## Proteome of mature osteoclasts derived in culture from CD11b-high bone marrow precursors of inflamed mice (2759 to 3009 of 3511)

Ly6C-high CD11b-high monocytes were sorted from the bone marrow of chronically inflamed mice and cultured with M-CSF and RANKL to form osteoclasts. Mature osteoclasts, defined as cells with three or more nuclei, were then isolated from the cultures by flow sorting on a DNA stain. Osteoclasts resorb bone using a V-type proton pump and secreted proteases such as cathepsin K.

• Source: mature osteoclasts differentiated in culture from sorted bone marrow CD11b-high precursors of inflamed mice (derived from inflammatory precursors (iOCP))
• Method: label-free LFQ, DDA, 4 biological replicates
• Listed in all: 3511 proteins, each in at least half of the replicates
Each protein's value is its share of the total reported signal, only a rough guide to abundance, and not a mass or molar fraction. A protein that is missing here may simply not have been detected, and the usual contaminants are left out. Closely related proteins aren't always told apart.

| gene | accession | amount (ppm) | found in |
| --- | --- | --- | --- |
| Itfg1 | Q99KW9 | 9.9 | 4/4 |
| Rrp1 | P56183 | 9.9 | 4/4 |
| Nrbp1 | Q99J45 | 9.9 | 4/4 |
| Srsf4 | Q8VE97 | 9.9 | 4/4 |
| Kif1b | Q60575 | 9.8 | 4/4 |
| Anapc1 | P53995 | 9.8 | 4/4 |
| Higd1a | Q9JLR9 | 9.8 | 4/4 |
| Arid1a | A2BH40 | 9.8 | 4/4 |
| Ciao2b | Q9D187 | 9.8 | 3/4 |
| Tamm41 | Q3TUH1 | 9.7 | 4/4 |
| Brcc3 | P46737 | 9.7 | 4/4 |
| Akap1 | O08715 | 9.7 | 4/4 |
| Fes | P16879 | 9.7 | 4/4 |
| Mtor | Q9JLN9 | 9.7 | 4/4 |
| Stk38 | Q91VJ4 | 9.7 | 4/4 |
| Htt | P42859 | 9.7 | 4/4 |
| Pik3cb | Q8BTI9 | 9.7 | 4/4 |
| Ufc1 | Q9CR09 | 9.7 | 4/4 |
| Polr1a | O35134 | 9.7 | 4/4 |
| Exoc7 | O35250 | 9.7 | 4/4 |
| Naa40 | Q8VE10 | 9.7 | 4/4 |
| Adnp | Q9Z103 | 9.7 | 4/4 |
| Phip | Q8VDD9 | 9.7 | 4/4 |
| Cdkn1b | P46414 | 9.7 | 4/4 |
| H2ax | P27661 | 9.7 | 3/4 |
| Irf2bpl | Q8K3X4 | 9.6 | 3/4 |
| Cwc22 | Q8C5N3 | 9.6 | 4/4 |
| Iqsec1 | Q8R0S2 | 9.6 | 4/4 |
| Vps53 | Q8CCB4 | 9.6 | 4/4 |
| Ube2z | Q3UE37 | 9.6 | 4/4 |
| Macrod1 | Q922B1 | 9.6 | 4/4 |
| Cyp4f16 | Q99N17 | 9.6 | 4/4 |
| Emg1 | O35130 | 9.6 | 4/4 |
| Znf787 | Q8BIF9 | 9.6 | 4/4 |
| Nmnat3 | Q99JR6 | 9.5 | 4/4 |
| Mtr | A6H5Y3 | 9.5 | 4/4 |
| Slc25a22 | Q9D6M3 | 9.5 | 4/4 |
| Aip | O08915 | 9.5 | 3/4 |
| Pex13 | Q9D0K1 | 9.5 | 3/4 |
| Vps28 | Q9D1C8 | 9.5 | 4/4 |
| Iap | P03975 | 9.4 | 4/4 |
| Gphn | Q8BUV3 | 9.4 | 4/4 |
| Ap1g2 | O88512 | 9.4 | 4/4 |
| Uxs1 | Q91XL3 | 9.4 | 4/4 |
| Tbl2 | Q9R099 | 9.3 | 4/4 |
| Stat6 | P52633 | 9.3 | 3/4 |
| Usp8 | Q80U87 | 9.3 | 4/4 |
| Nit1 | Q8VDK1 | 9.3 | 4/4 |
| Slc12a4 | Q9JIS8 | 9.3 | 4/4 |
| Isoc2b | Q9DCC7 | 9.3 | 4/4 |
| Srpk1 | O70551 | 9.3 | 3/4 |
| Pigk | Q9CXY9 | 9.3 | 4/4 |
| Ccdc88a | Q5SNZ0 | 9.3 | 4/4 |
| Gpx4 | O70325 | 9.3 | 4/4 |
| Mst1r | Q62190 | 9.2 | 4/4 |
| Tmx2 | Q9D710 | 9.2 | 4/4 |
| Aak1 | Q3UHJ0 | 9.2 | 4/4 |
| Nfkb1 | P25799 | 9.2 | 4/4 |
| Selenoi | Q80TA1 | 9.2 | 4/4 |
| Plekha2 | Q9ERS5 | 9.2 | 3/4 |
| Scyl1 | Q9EQC5 | 9.2 | 4/4 |
| Isca2 | Q9DCB8 | 9.1 | 4/4 |
| Sema4d | O09126 | 9.1 | 4/4 |
| Abcf3 | Q8K268 | 9.1 | 4/4 |
| Kif13b | A0A286YCV9 | 9.1 | 4/4 |
| Nipbl | Q6KCD5 | 9.1 | 4/4 |
| Bcs1l | Q9CZP5 | 9.1 | 3/4 |
| Q91V76 | Q91V76 | 9.1 | 4/4 |
| Mrpl32 | Q9DCI9 | 9.1 | 4/4 |
| Cog1 | Q9Z160 | 9.1 | 4/4 |
| Pdcl | Q9DBX2 | 9 | 4/4 |
| Chchd4 | Q8VEA4 | 9 | 3/4 |
| Prkcb | P68404 | 9 | 4/4 |
| Dhx38 | Q80X98 | 9 | 4/4 |
| Triobp | Q99KW3 | 9 | 4/4 |
| Gabarapl2 | P60521 | 9 | 4/4 |
| Acox3 | Q9EPL9 | 9 | 4/4 |
| Gtpbp10 | Q8K013 | 9 | 4/4 |
| Htatip2 | Q9Z2G9 | 9 | 4/4 |
| Vamp7 | P70280 | 9 | 4/4 |
| Cmtr1 | Q9DBC3 | 9 | 3/4 |
| Actr8 | Q8R2S9 | 9 | 4/4 |
| Atxn3 | Q9CVD2 | 8.9 | 3/4 |
| Cul4a | Q3TCH7 | 8.9 | 4/4 |
| Stx18 | Q8VDS8 | 8.9 | 4/4 |
| Max | P28574 | 8.9 | 4/4 |
| Sec16a | E9QAT4 | 8.9 | 4/4 |
| Sh3bp1 | P55194 | 8.9 | 4/4 |
| Ints4 | Q8CIM8 | 8.9 | 4/4 |
| Nadk | P58058 | 8.8 | 4/4 |
| Arrb2 | Q91YI4 | 8.8 | 4/4 |
| Itgb7 | P26011 | 8.8 | 4/4 |
| Mad1l1 | Q9WTX8 | 8.8 | 4/4 |
| Spryd7 | Q3TFQ1 | 8.8 | 4/4 |
| Exoc3 | Q6KAR6 | 8.8 | 3/4 |
| mt-Nd2 | P03893 | 8.8 | 4/4 |
| Brd2 | Q7JJ13 | 8.7 | 4/4 |
| Qrsl1 | Q9CZN8 | 8.7 | 4/4 |
| Pfdn5 | Q9WU28 | 8.7 | 4/4 |
| Wdr33 | Q8K4P0 | 8.7 | 4/4 |
| Tgfb1 | P04202 | 8.7 | 4/4 |
| Idua | P48441 | 8.7 | 4/4 |
| Rab4b | Q91ZR1 | 8.6 | 4/4 |
| Tmem38b | Q9DAV9 | 8.6 | 3/4 |
| Bid | P70444 | 8.6 | 4/4 |
| Icam1 | P13597 | 8.6 | 4/4 |
| Exosc7 | Q9D0M0 | 8.6 | 4/4 |
| Papss2 | O88428 | 8.6 | 3/4 |
| Xpo4 | Q9ESJ0 | 8.6 | 4/4 |
| Mcat | Q8R3F5 | 8.6 | 4/4 |
| Fam136a | Q9CR98 | 8.6 | 4/4 |
| Ccdc12 | Q8R344 | 8.6 | 4/4 |
| Eno3 | P21550 | 8.5 | 4/4 |
| Prkacb | P68181 | 8.5 | 4/4 |
| Tsr1 | Q5SWD9 | 8.5 | 4/4 |
| Rad21 | Q61550 | 8.5 | 4/4 |
| Chd1 | P40201 | 8.5 | 4/4 |
| Ctr9 | Q62018 | 8.5 | 4/4 |
| Bud31 | Q6PGH1 | 8.5 | 4/4 |
| Qsox2 | Q3TMX7 | 8.4 | 4/4 |
| Nudcd3 | Q8R1N4 | 8.4 | 2/4 |
| Cybc1 | Q3TYS2 | 8.4 | 3/4 |
| Tprn | A2AI08 | 8.4 | 4/4 |
| Cbl | P22682 | 8.4 | 4/4 |
| Dnase2 | P56542 | 8.4 | 4/4 |
| Vmp1 | Q99KU0 | 8.4 | 4/4 |
| Paf1 | Q8K2T8 | 8.4 | 4/4 |
| Zzef1 | Q5SSH7 | 8.4 | 4/4 |
| Glrx | Q9QUH0 | 8.4 | 3/4 |
| Clcc1 | Q99LI2 | 8.4 | 3/4 |
| Mroh1 | E0CZ22 | 8.3 | 4/4 |
| Alg1 | Q921Q3 | 8.3 | 4/4 |
| Pyurf | Q9D1C3 | 8.3 | 4/4 |
| Golga3 | P55937 | 8.3 | 4/4 |
| Dars2 | Q8BIP0 | 8.3 | 4/4 |
| Mre11 | Q61216 | 8.3 | 4/4 |
| Mical1 | Q8VDP3 | 8.2 | 4/4 |
| Nasp | Q99MD9 | 8.2 | 3/4 |
| Exosc1 | Q9DAA6 | 8.2 | 4/4 |
| Rptor | Q8K4Q0 | 8.2 | 4/4 |
| Epb41l1 | Q9Z2H5 | 8.2 | 3/4 |
| Sil1 | Q9EPK6 | 8.2 | 4/4 |
| Zdhhc13 | Q9CWU2 | 8.2 | 4/4 |
| Supv3l1 | Q80YD1 | 8.2 | 4/4 |
| Cds2 | Q99L43 | 8.2 | 3/4 |
| Sass6 | Q80UK7 | 8.2 | 3/4 |
| Cnot3 | Q8K0V4 | 8.2 | 3/4 |
| Tbck | Q8BM85 | 8.1 | 3/4 |
| Lpl | P11152 | 8.1 | 4/4 |
| Rabggta | Q9JHK4 | 8.1 | 4/4 |
| Tax1bp3 | Q9DBG9 | 8.1 | 4/4 |
| Ptpre | P49446 | 8.1 | 4/4 |
| Card19 | Q9D1I2 | 8 | 4/4 |
| Itga2 | Q62469 | 8 | 4/4 |
| Ptpn23 | Q6PB44 | 8 | 4/4 |
| Tmed3 | Q78IS1 | 8 | 3/4 |
| Gipc1 | Q9Z0G0 | 8 | 4/4 |
| Scaf11 | E9PZM7 | 8 | 3/4 |
| Ndufaf3 | Q9JKL4 | 7.9 | 4/4 |
| Ninj1 | O70131 | 7.9 | 4/4 |
| Cr1l | Q64735 | 7.9 | 3/4 |
| Wdr6 | Q99ME2 | 7.9 | 4/4 |
| Faim | Q9WUD8 | 7.9 | 2/4 |
| Ddx54 | Q8K4L0 | 7.9 | 4/4 |
| Zbtb7a | O88939 | 7.9 | 4/4 |
| Coq6 | Q8R1S0 | 7.9 | 4/4 |
| Ripor1 | Q68FE6 | 7.9 | 3/4 |
| Ndufaf4 | Q9D1H6 | 7.9 | 4/4 |
| Oga | Q9EQQ9 | 7.9 | 4/4 |
| Dolpp1 | Q9JMF7 | 7.9 | 3/4 |
| Adk | P55264 | 7.9 | 2/4 |
| Ipo9 | Q91YE6 | 7.9 | 3/4 |
| Dhrsx | Q8VBZ0 | 7.9 | 4/4 |
| Eif2ak2 | Q03963 | 7.9 | 4/4 |
| Abi3 | Q8BYZ1 | 7.8 | 3/4 |
| Lpcat3 | Q91V01 | 7.8 | 4/4 |
| Synrg | Q5SV85 | 7.8 | 4/4 |
| Gmppa | Q922H4 | 7.8 | 4/4 |
| Alkbh3 | Q8K1E6 | 7.8 | 3/4 |
| Cemip2 | Q5FWI3 | 7.8 | 4/4 |
| Psmb10 | O35955 | 7.8 | 3/4 |
| Tmem106b | Q80X71 | 7.8 | 3/4 |
| Gtpbp1 | O08582 | 7.8 | 4/4 |
| Adcy3 | Q8VHH7 | 7.8 | 4/4 |
| Strn | O55106 | 7.8 | 4/4 |
| Dip2b | Q3UH60 | 7.8 | 4/4 |
| Slc25a25 | A2ASZ8 | 7.8 | 4/4 |
| Washc4 | Q3UMB9 | 7.8 | 4/4 |
| Rcor1 | Q8CFE3 | 7.8 | 3/4 |
| Fmnl2 | A2APV2 | 7.7 | 4/4 |
| Pak1ip1 | Q9DCE5 | 7.7 | 4/4 |
| Fmr1 | P35922 | 7.7 | 4/4 |
| Parn | Q8VDG3 | 7.7 | 4/4 |
| Exosc2 | Q8VBV3 | 7.6 | 4/4 |
| Micu2 | Q8CD10 | 7.6 | 3/4 |
| Smyd5 | Q3TYX3 | 7.6 | 2/4 |
| Rock2 | P70336 | 7.6 | 4/4 |
| Erlec1 | Q8VEH8 | 7.6 | 4/4 |
| Lnpk | Q7TQ95 | 7.6 | 4/4 |
| Chmp6 | P0C0A3 | 7.6 | 4/4 |
| Dhx37 | Q6NZL1 | 7.6 | 4/4 |
| Pex19 | Q8VCI5 | 7.6 | 4/4 |
| Pecr | Q99MZ7 | 7.5 | 4/4 |
| Dus3l | Q91XI1 | 7.5 | 4/4 |
| Arfgap1 | Q9EPJ9 | 7.5 | 4/4 |
| Mipep | A6H611 | 7.5 | 4/4 |
| Ube4b | Q9ES00 | 7.5 | 4/4 |
| Vps37c | Q8R105 | 7.5 | 4/4 |
| Rasal2 | E9PW37 | 7.5 | 4/4 |
| Ngly1 | Q9JI78 | 7.4 | 3/4 |
| Acsl3 | Q9CZW4 | 7.4 | 4/4 |
| Bag5 | Q8CI32 | 7.4 | 4/4 |
| Ppil2 | Q9D787 | 7.4 | 4/4 |
| Vrk2 | Q8BN21 | 7.4 | 4/4 |
| Pacc1 | Q9D771 | 7.4 | 4/4 |
| Fv4 | P10404 | 7.4 | 4/4 |
| Naaa | Q9D7V9 | 7.3 | 4/4 |
| Ppp6r3 | Q922D4 | 7.3 | 4/4 |
| Maoa | Q64133 | 7.3 | 4/4 |
| Arih1 | Q9Z1K5 | 7.3 | 4/4 |
| Dhx36 | Q8VHK9 | 7.3 | 4/4 |
| Ythdc1 | E9Q5K9 | 7.3 | 2/4 |
| Rbbp6 | P97868 | 7.3 | 4/4 |
| Srp19 | Q9D7A6 | 7.3 | 4/4 |
| Jarid2 | Q62315 | 7.2 | 4/4 |
| Timm17b | Q9Z0V7 | 7.2 | 4/4 |
| Pole3 | Q9JKP7 | 7.2 | 4/4 |
| Wfs1 | P56695 | 7.2 | 4/4 |
| Dynlt3 | P56387 | 7.2 | 3/4 |
| Ubr2 | Q6WKZ8 | 7.2 | 4/4 |
| Slc2a1 | P17809 | 7.2 | 2/4 |
| Dhx30 | Q99PU8 | 7.1 | 4/4 |
| Pde4dip | Q80YT7 | 7.1 | 4/4 |
| Eif2b5 | Q8CHW4 | 7.1 | 3/4 |
| Mrpl34 | Q99N91 | 7.1 | 4/4 |
| Srfbp1 | Q9CZ91 | 7.1 | 4/4 |
| Glo1 | Q9CPU0 | 7.1 | 4/4 |
| Exoc1 | Q8R3S6 | 7.1 | 3/4 |
| Apbb1 | Q9QXJ1 | 7 | 3/4 |
| Stxbp5 | Q8K400 | 7 | 4/4 |
| Trappc12 | Q8K2L8 | 7 | 4/4 |
| Dip2c | E9PWR4 | 7 | 3/4 |
| Gatb | Q99JT1 | 7 | 3/4 |
| Nup85 | Q8R480 | 7 | 4/4 |
| Oasl1 | Q8VI94 | 7 | 4/4 |
| Sfr1 | Q8BP27 | 7 | 4/4 |
| Ccnt1 | Q9QWV9 | 7 | 3/4 |
| Exoc5 | Q3TPX4 | 6.9 | 4/4 |
| Pyhin1 | Q8BV49 | 6.9 | 4/4 |
| Rabgef1 | Q9JM13 | 6.9 | 3/4 |
| Acat2 | Q8CAY6 | 6.9 | 3/4 |